Title: ENSRNOG00000065234 Glyceraldehyde 3-phosphate dehydrogenase NAD(P) binding domain-containing protein, Rattus norvegicus [A0A8I6B4A1]

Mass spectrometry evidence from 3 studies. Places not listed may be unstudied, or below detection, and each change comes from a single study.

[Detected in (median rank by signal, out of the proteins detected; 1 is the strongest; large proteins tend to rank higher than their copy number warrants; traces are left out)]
NR8383 cells	rank 280 of 6000 (1 study)
skeletal muscle	rank 320 of 3400 (1 study)
cerebellum molecular layer	rank 620 of 5100 (1 study)
cerebellar white matter	rank 970 of 4900 (1 study)
kidney	rank 1900 of 5100 (1 study)

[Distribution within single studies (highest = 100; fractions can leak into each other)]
skeletal muscle 100, kidney 12

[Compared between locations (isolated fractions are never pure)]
leg muscle vs kidney [Rattus norvegicus]: 5.8× higher (n=4)